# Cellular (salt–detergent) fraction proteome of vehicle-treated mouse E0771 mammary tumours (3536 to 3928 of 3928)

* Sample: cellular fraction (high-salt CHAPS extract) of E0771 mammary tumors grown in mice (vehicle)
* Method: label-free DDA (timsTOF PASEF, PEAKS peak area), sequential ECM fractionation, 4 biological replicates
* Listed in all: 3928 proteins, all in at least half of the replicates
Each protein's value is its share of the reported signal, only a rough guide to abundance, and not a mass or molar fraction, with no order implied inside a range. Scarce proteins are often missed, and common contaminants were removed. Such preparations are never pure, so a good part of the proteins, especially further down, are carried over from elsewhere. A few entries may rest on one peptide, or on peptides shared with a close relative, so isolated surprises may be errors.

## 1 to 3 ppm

| Symbol | Description | Known location |
| --- | --- | --- |
| Abhd5 | 1-acylglycerol-3-phosphate O-acyltransferase ABHD5 | cytoplasm and lipid droplet |
| Acox1 | Peroxisomal acyl-coenzyme A oxidase 1 | peroxisome |
| Add1 | Alpha-adducin | cytoplasm and cytoskeleton |
| Afg3l1 | Mitochondrial inner membrane m-AAA protease component AFG3L1 | mitochondrion |
| Aifm2 | Ferroptosis suppressor protein 1 | lipid droplet and cell membrane |
| Akap1 | A-kinase anchor protein 1, mitochondrial | mitochondrion and endoplasmic reticulum |
| Alg1 | Chitobiosyldiphosphodolichol beta-mannosyltransferase | endoplasmic reticulum |
| Ambp | Protein AMBP | secreted and endoplasmic reticulum |
| Ankrd44 | Serine/threonine-protein phosphatase 6 regulatory ankyrin repeat subunit B |  |
| Ankrd52 | Serine/threonine-protein phosphatase 6 regulatory ankyrin repeat subunit C |  |
| Ap5z1 | AP-5 complex subunit zeta-1 | cytoplasm and nucleus |
| Appl2 | DCC-interacting protein 13-beta | early endosome membrane and nucleus |
| Arf2 | ADP-ribosylation factor 2 | Golgi |
| Arhgap10 | Rho GTPase-activating protein 10 | cytoplasm and perinuclear region |
| Arid2 | AT-rich interactive domain-containing protein 2 | nucleus |
| Ash2l | Set1/Ash2 histone methyltransferase complex subunit ASH2 | nucleus |
| Atg16l1 | Autophagy-related protein 16-1 | cytoplasm and preautophagosomal structure membrane |
| Atg3 | Ubiquitin-like-conjugating enzyme ATG3 | cytoplasm |
| Atpaf1 | ATP synthase mitochondrial F1 complex assembly factor 1 | mitochondrion |
| Aurka | Aurora kinase A | cytoplasm and cytoskeleton |
| Aven | Cell death regulator Aven | endomembrane system |
| Bag5 | BAG family molecular chaperone regulator 5 |  |
| Baz1a | Bromodomain adjacent to zinc finger domain protein 1A | nucleus |
| Bcs1l | Mitochondrial chaperone BCS1 | mitochondrion |
| Bpgm | Bisphosphoglycerate mutase |  |
| Bri3bp | BRI3-binding protein | mitochondrion |
| Bud23 | 18S rRNA (guanine-N(7))-methyltransferase | nucleus and nucleoplasm |
| C2 | Complement C2 | secreted and cell surface |
| Ccdc90b | Coiled-coil domain-containing protein 90B, mitochondrial | mitochondrion |
| Cd81 | CD81 antigen | cell membrane and basolateral cell membrane |
| Cep55 | Centrosomal protein of 55 kDa | cytoplasm and cytoskeleton |
| Cfap20 | Cilia- and flagella-associated protein 20 | nucleus and cytoplasm |
| Chmp7 | Charged multivesicular body protein 7 | cytoplasm and nucleus |
| Chtf18 | Chromosome transmission fidelity protein 18 homolog | nucleus |
| Cirbp | Cold-inducible RNA-binding protein | nucleus and nucleoplasm |
| Ckm | Creatine kinase M-type | cytoplasm |
| Clp1 | Polyribonucleotide 5'-hydroxyl-kinase Clp1 | nucleus |
| Clpb | Mitochondrial disaggregase | mitochondrion |
| Cnot8 | CCR4-NOT transcription complex subunit 8 | cytoplasm and nucleus |
| Cog1 | Conserved oligomeric Golgi complex subunit 1 | Golgi |
| Crtap | Cartilage-associated protein | secreted and extracellular space |
| Csnk1g3 | Casein kinase I isoform gamma-3 | cytoplasm |
| Cttnbp2nl | CTTNBP2 N-terminal-like protein | cell projection and lamellipodium |
| Cux1 | Protein CASP | Golgi |
| Cyba | Cytochrome b-245 light chain | cell membrane |
| Daam1 | Disheveled-associated activator of morphogenesis 1 | cytoplasm and cytoskeleton |
| Ddx10 | Probable ATP-dependent RNA helicase DDX10 | cytoplasm and nucleus |
| Dennd4c | DENN domain-containing protein 4C | cytoplasmic vesicle membrane and cell membrane |
| Dhrs11 | Dehydrogenase/reductase SDR family member 11 | secreted |
| Dhrs4 | Dehydrogenase/reductase SDR family member 4 | peroxisome |
| Dmac1 | Distal membrane-arm assembly complex protein 1 | mitochondrion |
| Dnajb6 | DnaJ homolog subfamily B member 6 | cytoplasm and perinuclear region |
| Dock5 | Dedicator of cytokinesis protein 5 | cytoplasm and cell membrane |
| Dpm3 | Dolichol-phosphate mannosyltransferase subunit 3 | endoplasmic reticulum |
| Dpt | Dermatopontin | secreted and extracellular space |
| Eif2ak4 | eIF-2-alpha kinase GCN2 | cytoplasm |
| Elf2 | ETS-related transcription factor Elf-2 | nucleus |
| Epb41 | Protein 4.1 | nucleus and cytoplasm |
| Epn2 | Epsin-2 | cytoplasm |
| Ercc3 | General transcription and DNA repair factor IIH helicase/translocase subunit XPB | nucleus |
| Ercc6l | DNA excision repair protein ERCC-6-like | chromosome and centromere |
| Eri1 | 3'-5' exoribonuclease 1 | cytoplasm and nucleus |
| Fads3 | Fatty acid desaturase 3 | endoplasmic reticulum |
| Faim | Fas apoptotic inhibitory molecule 1 | cytoplasm |
| Fam91a1 | Protein FAM91A1 | Golgi and cytoplasmic vesicle |
| Fbxl8 | F-box/LRR-repeat protein 8 |  |
| Fbxo30 | F-box only protein 30 |  |
| Fbxo4 | F-box only protein 4 | cytoplasm |
| Fcsk | L-fucose kinase |  |
| Fer | Tyrosine-protein kinase Fer | cytoplasm and cytoskeleton |
| Fhl2 | Four and a half LIM domains protein 2 | cytoplasm and nucleus |
| Fibp | Acidic fibroblast growth factor intracellular-binding protein | nucleus and endomembrane system |
| Fosl1 | Fos-related antigen 1 | nucleus |
| Foxred1 | FAD-dependent oxidoreductase domain-containing protein 1 | mitochondrion |
| Frmd6 | FERM domain-containing protein 6 | cytoplasm and cell membrane |
| Gab1 | GRB2-associated-binding protein 1 |  |
| Gcsh | Glycine cleavage system H protein, mitochondrial | mitochondrion |
| Ggcx | Vitamin K-dependent gamma-carboxylase | endoplasmic reticulum |
| Ghdc | GH3 domain-containing protein | endoplasmic reticulum and nucleus |
| Gne | Bifunctional UDP-N-acetylglucosamine 2-epimerase/N-acetylmannosamine kinase | cytoplasm and cytosol |
| Golim4 | Golgi integral membrane protein 4 | Golgi and endosome membrane |
| Gpd1 | Glycerol-3-phosphate dehydrogenase [NAD(+)], cytoplasmic | cytoplasm |
| Gtf2h4 | General transcription factor IIH subunit 4 | nucleus |
| Gtf3c1 | General transcription factor 3C polypeptide 1 | nucleus |
| Guk1 | Guanylate kinase | photoreceptor inner segment and cytoplasm |
| H2-Ab1 | H-2 class II histocompatibility antigen, A beta chain | membrane |
| Hip1 | Huntingtin-interacting protein 1 | cytoplasm and nucleus |
| Hsdl2 | Hydroxysteroid dehydrogenase-like protein 2 | peroxisome and mitochondrion |
| Hspa1b | Heat shock 70 kDa protein 1B | cytoplasm and cytoskeleton |
| Htatsf1 | 17S U2 SnRNP complex component HTATSF1 | nucleus and chromosome |
| Ireb2 | Iron-responsive element-binding protein 2 | cytoplasm |
| Irf2bpl | Probable E3 ubiquitin-protein ligase IRF2BPL | nucleus |
| Ist1 | IST1 homolog | cytoplasmic vesicle and cytoplasm |
| Itm2c | Integral membrane protein 2C | lysosome and cell membrane |
| Kctd16 | BTB/POZ domain-containing protein KCTD16 | presynaptic cell membrane and postsynaptic cell membrane |
| L3hypdh | Trans-L-3-hydroxyproline dehydratase |  |
| Lin7c | Protein lin-7 homolog C | cell membrane and basolateral cell membrane |
| Lrrc8c | Volume-regulated anion channel subunit LRRC8C | cell membrane and endoplasmic reticulum |
| Lrrc8d | Volume-regulated anion channel subunit LRRC8D | cell membrane and endoplasmic reticulum |
| Lsg1 | Large subunit GTPase 1 homolog | cytoplasm and endoplasmic reticulum |
| Man1b1 | Endoplasmic reticulum mannosyl-oligosaccharide 1,2-alpha-mannosidase | endoplasmic reticulum |
| Marcks | Myristoylated alanine-rich C-kinase substrate | cell membrane and cytoplasm |
| Mboat7 | Membrane-bound acylglycerophosphatidylinositol O-acyltransferase MBOAT7 | endoplasmic reticulum |
| Med15 | Mediator of RNA polymerase II transcription subunit 15 | cytoplasm and nucleus |
| Med25 | Mediator of RNA polymerase II transcription subunit 25 | nucleus |
| Mettl17 | Ribosome assembly protein METTL17, mitochondrial | mitochondrion |
| Mettl2 | tRNA N(3)-cytidine methyltransferase METTL2 | cytoplasm |
| Mmp3 | Stromelysin-1 | secreted and extracellular space |
| Morc3 | MORC family CW-type zinc finger protein 3 | nucleus and nucleoplasm |
| Mpdz | Multiple PDZ domain protein | cell membrane and apical cell membrane |
| Mrpl19 | Large ribosomal subunit protein bL19m | mitochondrion |
| Mrpl30 | Large ribosomal subunit protein uL30m | mitochondrion |
| Mrpl46 | Large ribosomal subunit protein mL46 | mitochondrion |
| Mrps18b | Small ribosomal subunit protein mS40 | mitochondrion |
| Mrps6 | Small ribosomal subunit protein bS6m | mitochondrion |
| Msantd2 | Myb/SANT-like DNA-binding domain-containing protein 2 |  |
| Mthfd2 | Bifunctional methylenetetrahydrofolate dehydrogenase/cyclohydrolase, mitochondrial | mitochondrion |
| Mtmr6 | Phosphatidylinositol-3,5-bisphosphate 3-phosphatase MTMR6 | cytoplasm and endoplasmic reticulum |
| Myd88 | Myeloid differentiation primary response protein MyD88 | cytoplasm and nucleus |
| Myh8 | Myosin-8 | cytoplasm and myofibril |
| Mylk | Myosin light chain kinase, smooth muscle | cytoplasm and cell projection |
| Nfkbie | NF-kappa-B inhibitor epsilon | cytoplasm |
| Nhlrc3 | NHL repeat-containing protein 3 |  |
| Nme4 | Nucleoside diphosphate kinase, mitochondrial | mitochondrion |
| Nob1 | RNA-binding protein NOB1 | nucleus |
| Nom1 | Nucleolar MIF4G domain-containing protein 1 | nucleus and nucleolus |
| Nr5a1 | Steroidogenic factor 1 | nucleus |
| Nubp1 | Cytosolic Fe-S cluster assembly factor NUBP1 | cytoplasm and nucleus |
| Ormdl2 | ORM1-like protein 2 | endoplasmic reticulum |
| Pals2 | Protein PALS2 | membrane |
| Pcyt2 | Ethanolamine-phosphate cytidylyltransferase |  |
| Peak1 | Inactive tyrosine-protein kinase PEAK1 | cytoplasm and cytoskeleton |
| Pecam1 | Platelet endothelial cell adhesion molecule | cell membrane and membrane raft |
| Pi4ka | Phosphatidylinositol 4-kinase alpha | cytoplasm and cell membrane |
| Pip4k2a | Phosphatidylinositol 5-phosphate 4-kinase type-2 alpha | cell membrane and nucleus |
| Pip5k1c | Phosphatidylinositol 4-phosphate 5-kinase type-1 gamma | cell membrane and endomembrane system |
| Pla1a | Phospholipase A1 member A | secreted |
| Plbd2 | Putative phospholipase B-like 2 | lysosome |
| Plcg1 | 1-phosphatidylinositol 4,5-bisphosphate phosphodiesterase gamma-1 | cell projection and lamellipodium |
| Plcg2 | 1-phosphatidylinositol 4,5-bisphosphate phosphodiesterase gamma-2 | membrane raft |
| Plk1 | Serine/threonine-protein kinase PLK1 | nucleus and chromosome |
| Pml | Protein PML | nucleus and nucleoplasm |
| Polr1e | DNA-directed RNA polymerase I subunit RPA49 | nucleus and nucleolus |
| Polr2d | DNA-directed RNA polymerase II subunit RPB4 | nucleus |
| Polr3c | DNA-directed RNA polymerase III subunit RPC3 | nucleus |
| Ppfia2 | Liprin-alpha-2 | cytoplasm and cell surface |
| Ppie | Peptidyl-prolyl cis-trans isomerase E | nucleus |
| Ppm1l | Protein phosphatase 1L | membrane |
| Ppp1r18 | Phostensin | cytoplasm and cytoskeleton |
| Ppp2r2d | Serine/threonine-protein phosphatase 2A 55 kDa regulatory subunit B delta isoform | cytoplasm |
| Ptpn12 | Tyrosine-protein phosphatase non-receptor type 12 | cytoplasm and cell junction |
| Ptpn7 | Tyrosine-protein phosphatase non-receptor type 7 | cytoplasm and cytoskeleton |
| Ptrh1 | Probable peptidyl-tRNA hydrolase |  |
| Pyroxd2 | Pyridine nucleotide-disulfide oxidoreductase domain-containing protein 2 | mitochondrion |
| Rcor3 | REST corepressor 3 | nucleus |
| Rdh14 | Retinol dehydrogenase 14 |  |
| Recql | ATP-dependent DNA helicase Q1 | nucleus |
| Rgl2 | Ral guanine nucleotide dissociation stimulator-like 2 |  |
| Ric8a | Chaperone Ric-8A | cytoplasm and cell cortex |
| Rictor | Rapamycin-insensitive companion of mTOR | cell membrane and endoplasmic reticulum |
| Riok1 | Serine/threonine-protein kinase RIO1 | cytoplasm and cytosol |
| Ripk1 | Receptor-interacting serine/threonine-protein kinase 1 | cytoplasm and cell membrane |
| Rmc1 | Regulator of MON1-CCZ1 complex | lysosome and late endosome membrane |
| Rps6kb2 | Ribosomal protein S6 kinase beta-2 | cytoplasm and nucleus |
| Rsl24d1 | Probable ribosome biogenesis protein RLP24 | nucleus and nucleolus |
| Scaf8 | SR-related and CTD-associated factor 8 | nucleus |
| Sdad1 | Protein SDA1 homolog | nucleus and nucleolus |
| Selenot | Thioredoxin reductase-like selenoprotein T | endoplasmic reticulum |
| Serpina1e | Alpha-1-antitrypsin 1-5 | secreted |
| Serpinf2 | Alpha-2-antiplasmin | secreted |
| Slc12a4 | Solute carrier family 12 member 4 | cell membrane |
| Slc12a9 | Solute carrier family 12 member 9 | cell membrane and lysosome |
| Slc29a3 | Equilibrative nucleoside transporter 3 | lysosome and late endosome membrane |
| Slc44a1 | Choline transporter-like protein 1 | cell membrane and mitochondrion |
| Slc5a3 | Sodium/myo-inositol cotransporter | apical cell membrane and basolateral cell membrane |
| Slc7a1 | High affinity cationic amino acid transporter 1 | cell membrane |
| Snx30 | Sorting nexin-30 | early endosome membrane |
| Snx8 | Sorting nexin-8 | early endosome membrane |
| Spryd7 | SPRY domain-containing protein 7 |  |
| Strada | STE20-related kinase adapter protein alpha | nucleus and cytoplasm |
| Stx17 | Syntaxin-17 | endoplasmic reticulum and smooth endoplasmic reticulum membrane |
| Stx6 | Syntaxin-6 | Golgi and recycling endosome membrane |
| Suds3 | Sin3 histone deacetylase corepressor complex component SDS3 | nucleus |
| Swap70 | Switch-associated protein 70 | cytoplasm and cell membrane |
| Syap1 | Synapse-associated protein 1 | cytoplasm and perinuclear region |
| Tbc1d9b | TBC1 domain family member 9B | membrane |
| Tead1 | Transcriptional enhancer factor TEF-1 | nucleus |
| Thumpd3 | tRNA (guanine(6)-N(2))-methyltransferase THUMP3 | cytoplasm |
| Tns3 | Tensin-3 | cell junction and focal adhesion |
| Topbp1 | DNA topoisomerase 2-binding protein 1 | nucleus and chromosome |
| Trabd | TraB domain-containing protein |  |
| Tubgcp2 | Gamma-tubulin complex component 2 | cytoplasm and cytoskeleton |
| Txndc9 | Thioredoxin domain-containing protein 9 | cytoplasm and nucleus |
| Ubr1 | E3 ubiquitin-protein ligase UBR1 | cytoplasm and cytosol |
| Unc119b | Protein unc-119 homolog B | cell projection and cilium |
| Uqcc1 | Ubiquinol-cytochrome c reductase complex assembly factor 1 | mitochondrion and cytoplasmic vesicle |
| Usp8 | Ubiquitin carboxyl-terminal hydrolase 8 | cytoplasm and nucleus |
| Vamp8 | Vesicle-associated membrane protein 8 | lysosome and late endosome membrane |
| Vps28 | Vacuolar protein sorting-associated protein 28 homolog | cell membrane and late endosome membrane |
| Vps37a | Vacuolar protein sorting-associated protein 37A | late endosome membrane and nucleus |
| Wdfy2 | WD repeat and FYVE domain-containing protein 2 | endosome and early endosome |
| Wwox | WW domain-containing oxidoreductase | cytoplasm and nucleus |
| Ylpm1 | YLP motif-containing protein 1 | nucleus |
| Yy1 | Transcriptional repressor protein YY1 | nucleus and cytoplasm |
| Zc3h14 | Zinc finger CCCH domain-containing protein 14 | nucleus |
| Zc3hc1 | Zinc finger C3HC-type protein 1 | nucleus |
| Zdhhc20 | Palmitoyltransferase ZDHHC20 | Golgi and cell membrane |
| Zhx3 | Zinc fingers and homeoboxes protein 3 | nucleus |
| Znf280c | Zinc finger protein 280C | nucleus |
| Znf326 | DBIRD complex subunit ZNF326 | nucleus |
| Zng1 | Zinc-regulated GTPase metalloprotein activator 1 | nucleus |

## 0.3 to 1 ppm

| Symbol | Name | Known location |
| --- | --- | --- |
| Abhd4 | (Lyso)-N-acylphosphatidylethanolamine lipase |  |
| Acta1 | Actin, alpha skeletal muscle | cytoplasm and cytoskeleton |
| Adat1 | tRNA-specific adenosine deaminase 1 |  |
| Ank2 | Ankyrin-2 | cytoplasm and cytoskeleton |
| Ankrd13a | Ankyrin repeat domain-containing protein 13A | cell membrane and late endosome |
| Ap1g2 | AP-1 complex subunit gamma-like 2 | Golgi and cytoplasmic vesicle membrane |
| Ap5b1 | AP-5 complex subunit beta-1 |  |
| Arhgap45 | Rho GTPase-activating protein 45 | cytoplasm and cell projection |
| Arih1 | E3 ubiquitin-protein ligase ARIH1 | cytoplasm and nucleus |
| B3GNT2 | N-acetyllactosaminide beta-1,3-N-acetylglucosaminyltransferase 2 | Golgi |
| Bcas3 | BCAS3 microtubule associated cell migration factor | nucleus and cytoplasm |
| C1qc | Complement C1q subcomponent subunit C | secreted and cell surface |
| Ccdc51 | Mitochondrial potassium channel | mitochondrion |
| Ccnh | Cyclin-H | nucleus |
| Ccnk | Cyclin-K | nucleus |
| Ccnl1 | Cyclin-L1 | nucleus and nucleoplasm |
| Cd109 | CD109 antigen | cell membrane |
| Cfb | Complement factor B | secreted and cell surface |
| Cnot7 | CCR4-NOT transcription complex subunit 7 | nucleus and cytoplasm |
| Cobll1 | Cordon-bleu protein-like 1 |  |
| Creb1 | Cyclic AMP-responsive element-binding protein 1 | nucleus |
| Cybb | NADPH oxidase 2 | cell membrane |
| Dcun1d1 | DCN1-like protein 1 | nucleus and cytoplasm |
| Ddhd2 | Triacylglycerol hydrolase DDHD2 | cytoplasm and cytosol |
| Ddx28 | Probable ATP-dependent RNA helicase DDX28 | nucleus and mitochondrion |
| Dglucy | D-glutamate cyclase, mitochondrial | mitochondrion |
| Dhx8 | ATP-dependent RNA helicase DHX8 | nucleus |
| Diaph3 | Protein diaphanous homolog 3 | cytoplasm and nucleus |
| Dnajc21 | DnaJ homolog subfamily C member 21 | cytoplasm and nucleus |
| Dock2 | Dedicator of cytokinesis protein 2 | endomembrane system and cytoplasm |
| Ebna1bp2 | Probable rRNA-processing protein EBP2 | nucleus and nucleolus |
| Eef1a2 | Elongation factor 1-alpha 2 | endoplasmic reticulum |
| Eef1akmt4 | EEF1A lysine methyltransferase 4 |  |
| Ehbp1l1 | EH domain-binding protein 1-like protein 1 | endosome and recycling endosome |
| Eif4g3 | Eukaryotic translation initiation factor 4 gamma 3 |  |
| Eif4h | Eukaryotic translation initiation factor 4H | cytoplasm and perinuclear region |
| Emp1 | Epithelial membrane protein 1 | membrane |
| Epb41l1 | Band 4.1-like protein 1 | cytoplasm and cytoskeleton |
| Eral1 | GTPase Era, mitochondrial | mitochondrion |
| Fam83g | Protein FAM83G | cytoplasm and cytosol |
| Fcf1 | rRNA-processing protein FCF1 homolog | nucleus and nucleolus |
| Fdft1 | Squalene synthase | endoplasmic reticulum |
| Fkbp2 | Peptidyl-prolyl cis-trans isomerase FKBP2 | endoplasmic reticulum |
| Fosl2 | Fos-related antigen 2 | nucleus |
| Fut8 | Alpha-(1,6)-fucosyltransferase | Golgi |
| Fxyd5 | FXYD domain-containing ion transport regulator 5 | cell membrane and basolateral cell membrane |
| Gabpb1 | GA-binding protein subunit beta-1 | nucleus |
| Gimap4 | GTPase IMAP family member 4 | cytoplasm and cytosol |
| Gipc3 | PDZ domain-containing protein GIPC3 |  |
| Gosr2 | Golgi SNAP receptor complex member 2 | Golgi and endoplasmic reticulum |
| Gripap1 | GRIP1-associated protein 1 | early endosome membrane and recycling endosome membrane |
| Grk5 | G protein-coupled receptor kinase 5 | cytoplasm and nucleus |
| Gtf2b | Transcription initiation factor IIB | nucleus and chromosome |
| Gzmc | Granzyme C | cytolytic granule |
| Hmmr | Hyaluronan mediated motility receptor | cell surface and cytoplasm |
| Hormad1 | HORMA domain-containing protein 1 | nucleus and chromosome |
| Il1rn | Interleukin-1 receptor antagonist protein | secreted and cytoplasm |
| Incenp | Inner centromere protein | chromosome and centromere |
| Inpp5d | Phosphatidylinositol 3,4,5-trisphosphate 5-phosphatase 1 | cytoplasm and cell membrane |
| Insr | Insulin receptor | cell membrane and recycling endosome membrane |
| Ints10 | Integrator complex subunit 10 | nucleus |
| Irf3 | Interferon regulatory factor 3 | cytoplasm and nucleus |
| Iscu | Iron-sulfur cluster assembly enzyme ISCU | mitochondrion |
| Itga1 | Integrin alpha-1 | membrane |
| Iws1 | Protein IWS1 homolog | nucleus |
| Kdm3a | Lysine-specific demethylase 3A | cytoplasm and nucleus |
| Kif11 | Kinesin-like protein KIF11 | cytoplasm and cytoskeleton |
| Kif13a | Kinesin-like protein KIF13A | Golgi and cytoplasm |
| Kpna1 | Importin subunit alpha-5 | cytoplasm and nucleus |
| Lrba | Lipopolysaccharide-responsive and beige-like anchor protein | cell membrane and endoplasmic reticulum |
| Lrig1 | Leucine-rich repeats and immunoglobulin-like domains protein 1 | cell membrane |
| Lrpap1 | Alpha-2-macroglobulin receptor-associated protein | rough endoplasmic reticulum lumen and endoplasmic reticulum |
| Lsm14a | Protein LSM14 homolog A | cytoplasm and p-body |
| Macrod1 | ADP-ribose glycohydrolase MACROD1 | nucleus |
| Maip1 | m-AAA protease-interacting protein 1, mitochondrial | mitochondrion |
| Map4k4 | Mitogen-activated protein kinase kinase kinase kinase 4 | cytoplasm |
| Mapk11 | Mitogen-activated protein kinase 11 | cytoplasm and nucleus |
| Mapre2 | Microtubule-associated protein RP/EB family member 2 | cytoplasm and cytoskeleton |
| Med12 | Mediator of RNA polymerase II transcription subunit 12 | nucleus |
| Med24 | Mediator of RNA polymerase II transcription subunit 24 | nucleus |
| Med29 | Mediator of RNA polymerase II transcription subunit 29 | nucleus |
| Mff | Mitochondrial fission factor | mitochondrion and peroxisome |
| Mical3 | [F-actin]-monooxygenase MICAL3 | cytoplasm and cell cortex |
| Mios | GATOR2 complex protein MIOS | lysosome |
| Mitd1 | MIT domain-containing protein 1 | late endosome membrane and midbody |
| Mkln1 | Muskelin | cytoplasm and cytosol |
| Mrpl33 | Large ribosomal subunit protein bL33m | mitochondrion |
| Mrpl58 | Large ribosomal subunit protein mL62 | mitochondrion |
| Mycbp2 | E3 ubiquitin-protein ligase MYCBP2 | nucleus and cell projection |
| Myh3 | Myosin-3 | cytoplasm and myofibril |
| Myo1g | Unconventional myosin-Ig | cell membrane and cell projection |
| Mzt2 | Mitotic-spindle organizing protein 2 | cytoplasm and cytoskeleton |
| Naa20 | N-alpha-acetyltransferase 20 | cytoplasm and nucleus |
| Naa38 | N-alpha-acetyltransferase 38, NatC auxiliary subunit | cytoplasm and nucleus |
| Naa40 | N-alpha-acetyltransferase 40 | cytoplasm and nucleus |
| Nadk | NAD kinase |  |
| Nars2 | Asparaginyl-tRNA synthetase | mitochondrion |
| Nbeal2 | Neurobeachin-like protein 2 | endoplasmic reticulum |
| Nck1 | SH2/SH3 adapter protein Nck1 | cytoplasm and endoplasmic reticulum |
| Nfkbia | NF-kappa-B inhibitor alpha | cytoplasm and nucleus |
| Nkrf | NF-kappa-B-repressing factor | nucleus and nucleolus |
| Nol8 | Nucleolar protein 8 | nucleus and nucleolus |
| Nsd2 | Histone-lysine N-methyltransferase NSD2 | nucleus and chromosome |
| Nudt16l1 | Tudor-interacting repair regulator protein | nucleus |
| Orc2 | Origin recognition complex subunit 2 | nucleus |
| Pals1 | Protein PALS1 | Golgi and cell membrane |
| Pelo | Protein pelota homolog | cytoplasm |
| Pigt | GPI-anchor transamidase component PIGT | endoplasmic reticulum |
| Pik3ca | Phosphatidylinositol 4,5-bisphosphate 3-kinase catalytic subunit alpha isoform |  |
| Plxna1 | Plexin-A1 | cell membrane |
| Pnpla8 | Calcium-independent phospholipase A2-gamma | endoplasmic reticulum and mitochondrion |
| Polr1f | DNA-directed RNA polymerase I subunit RPA43 | nucleus and nucleolus |
| Ppp6r2 | Serine/threonine-protein phosphatase 6 regulatory subunit 2 | cytoplasm |
| Prmt9 | Protein arginine N-methyltransferase 9 | cytoplasm |
| Prpf39 | Pre-mRNA-processing factor 39 | nucleus |
| Ptprj | Receptor-type tyrosine-protein phosphatase eta | cell membrane and cell projection |
| Pycr1 | Pyrroline-5-carboxylate reductase 1, mitochondrial | mitochondrion |
| Qsox1 | Sulfhydryl oxidase 1 | Golgi and secreted |
| Rab4a | Ras-related protein Rab-4A | membrane and cytoplasm |
| Rabac1 | Prenylated Rab acceptor protein 1 | cell membrane and cytoplasm |
| Rabep1 | Rab GTPase-binding effector protein 1 | cytoplasm and early endosome |
| Racgap1 | Rac GTPase-activating protein 1 | nucleus and cytoplasm |
| Rcc1l | RCC1-like G exchanging factor-like protein | mitochondrion |
| Rfx1 | MHC class II regulatory factor RFX1 | nucleus |
| Rhbdd1 | Rhomboid-related protein 4 | endoplasmic reticulum and mitochondrion |
| Rin1 | Ras and Rab interactor 1 | cytoplasm and membrane |
| Rint1 | RAD50-interacting protein 1 | cytoplasm and endoplasmic reticulum |
| Rnaseh2c | Ribonuclease H2 subunit C | nucleus |
| Rnf115 | E3 ubiquitin-protein ligase RNF115 | cytoplasm and cytoplasmic vesicle |
| Rpp14 | Ribonuclease P protein subunit p14 | nucleus and nucleolus |
| Saal1 | Protein SAAL1 | nucleus |
| Scrn2 | Secernin-2 |  |
| Senp1 | Sentrin-specific protease 1 | nucleus and cytoplasm |
| Sephs2 | Selenide, water dikinase 2 |  |
| Sipa1l3 | Signal-induced proliferation-associated 1-like protein 3 | apical cell membrane |
| Slc25a32 | Solute carrier family 25 member 32 | mitochondrion |
| Slx9 | Ribosome biogenesis protein SLX9 homolog | nucleus and nucleolus |
| Sp3 | Transcription factor Sp3 | nucleus and pml body |
| Spred1 | Sprouty-related, EVH1 domain-containing protein 1 | cell membrane and membrane |
| Srbd1 | S1 RNA-binding domain-containing protein 1 |  |
| Steap1 | STEAP1 protein | endosome membrane and cell membrane |
| Stn1 | CST complex subunit STN1 | nucleus and chromosome |
| Synj1 | Synaptojanin-1 | cytoplasm and perinuclear region |
| Synj2 | Synaptojanin-2 | cytoplasm and cell membrane |
| Taf1 | Transcription initiation factor TFIID subunit 1 | nucleus |
| Taf5l | TAF5-like RNA polymerase II p300/CBP-associated factor-associated factor 65 kDa subunit 5L | nucleus |
| Tbp | TATA-box-binding protein | nucleus |
| Tfdp1 | Transcription factor Dp-1 | nucleus and cytoplasm |
| Timeless | Protein timeless homolog | nucleus and chromosome |
| Timm8b | Mitochondrial import inner membrane translocase subunit Tim8 B | mitochondrion |
| Tmem109 | Voltage-gated monoatomic cation channel TMEM109 | nucleus and endoplasmic reticulum |
| Tppp3 | Tubulin polymerization-promoting protein family member 3 | cytoplasm and cytoskeleton |
| Tubgcp3 | Gamma-tubulin complex component 3 | cytoplasm and cytoskeleton |
| Txlna | Alpha-taxilin |  |
| Ube2b | Ubiquitin-conjugating enzyme E2 B | cell membrane and nucleus |
| Ubxn6 | UBX domain-containing protein 6 | cytoplasm and cytosol |
| Uckl1 | Uridine-cytidine kinase-like 1 | cytoplasm and nucleus |
| Uevld | Ubiquitin-conjugating enzyme E2 variant 3 |  |
| Urm1 | Ubiquitin-related modifier 1 | cytoplasm |
| Vps33b | Vacuolar protein sorting-associated protein 33B | late endosome membrane and lysosome |
| Vps4a | Vacuolar protein sorting-associated protein 4A | late endosome membrane and midbody |
| Zdhhc13 | Palmitoyltransferase ZDHHC13 | Golgi and cytoplasmic vesicle membrane |
| Zmiz1 | Zinc finger MIZ domain-containing protein 1 | nucleus and nucleoplasm |

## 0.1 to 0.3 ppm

| Gene name | Protein name | Known location |
| --- | --- | --- |
| Adss1 | Adenylosuccinate synthetase isozyme 1 | cytoplasm and membrane |
| Aldh1b1 | Aldehyde dehydrogenase X, mitochondrial | mitochondrion |
| Castor2 | Cytosolic arginine sensor for mTORC1 subunit 2 | cytoplasm and cytosol |
| Dennd2a | DENN domain-containing protein 2A | cytoplasm and cytoskeleton |
| Fam111a | Serine protease FAM111A | nucleus and chromosome |
| Ivns1abp | Influenza virus NS1A-binding protein homolog | cytoplasm and cytoskeleton |
| Katnb1 | Katanin p80 WD40 repeat-containing subunit B1 | cytoplasm and cytoskeleton |
| Mcub | Calcium uniporter regulatory subunit MCUb, mitochondrial | mitochondrion |
| Mfap1b | Microfibrillar-associated protein 1B | nucleus |
| Mlf2 | Myeloid leukemia factor 2 | cytoplasm and nucleus |
| Prune2 | Protein prune homolog 2 | cytoplasm |
| Rxrg | Retinoic acid receptor RXR-gamma | nucleus and cytoplasm |
| Sdr39u1 | Epimerase family protein SDR39U1 |  |
| Slc38a2 | Sodium-coupled neutral amino acid symporter 2 | cell membrane |
| Stab1 | Stabilin-1 | membrane |
| Suz12 | Polycomb protein Suz12 | nucleus and chromosome |
| Taf6 | Transcription initiation factor TFIID subunit 6 | nucleus |
| Tsc2 | Tuberin | lysosome and cytoplasm |
| Ubqln4 | Ubiquilin-4 | nucleus and cytoplasm |